**RHTO_05876 (Maleylacetoacetate isomerase) in Rhodotorula toruloides**

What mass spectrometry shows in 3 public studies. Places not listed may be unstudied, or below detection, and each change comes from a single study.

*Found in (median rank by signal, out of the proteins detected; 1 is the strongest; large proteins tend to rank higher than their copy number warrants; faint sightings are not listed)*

  cultured cells | #640 of 2800 (3 studies, 610 to 890)

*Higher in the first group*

  xylose vs glucose as sole carbon source — Rhodotorula toruloides CBS 14 cells grown in batch bioreactor cultures under nitrogen limitation — 1.8-fold (n=3)
  adapted strain with 20 mmol/L H2O2 (171 h) vs parental strain without H2O2 (168 h), both in late stationary phase — Rhodotorula toruloides cells grown on xylose in batch bioreactors — 1.6-fold (n=3)

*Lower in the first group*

  168 h late stationary phase vs 48 h exponential phase — Rhodotorula toruloides cells grown on xylose in batch bioreactors — 1.5-fold (n=3)